== Arabidopsis thaliana DTX33, Protein DETOXIFICATION 33 [Q9SX83] ==

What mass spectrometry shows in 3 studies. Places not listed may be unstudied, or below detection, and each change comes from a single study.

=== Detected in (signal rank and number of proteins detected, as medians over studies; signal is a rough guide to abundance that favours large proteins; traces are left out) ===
- seed [#2400 of 7800 (1 study)]
- leaf epidermis (Arabidopsis thaliana with Fusarium graminearum) [#2200 of 3600 (1 study)]

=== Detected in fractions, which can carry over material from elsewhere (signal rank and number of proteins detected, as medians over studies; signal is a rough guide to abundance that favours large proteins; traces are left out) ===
- seed, polysomes [#790 of 5300 (1 study)]

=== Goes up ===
- imbibed (48 h) vs after-ripened seeds, monosomal fraction — seeds of Arabidopsis thaliana accession Cvi-0 — 3.8× (n=3)
- Cvi-0 vs Col-0, imbibed seeds, monosomal fraction — seeds of Arabidopsis thaliana accession Cvi-0 vs seeds of Arabidopsis thaliana accession Col-0 — quantified only in Cvi IM mono (n=3)
- Cvi-0 vs Col-0, imbibed seeds, polysomal fraction — seeds of Arabidopsis thaliana accession Cvi-0 vs seeds of Arabidopsis thaliana accession Col-0 — 3.3× (n=3)

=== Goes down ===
- imbibed (48 h) vs freshly harvested seeds, polysomal fraction — seeds of Arabidopsis thaliana accession Col-0 — 4.7× (n=3)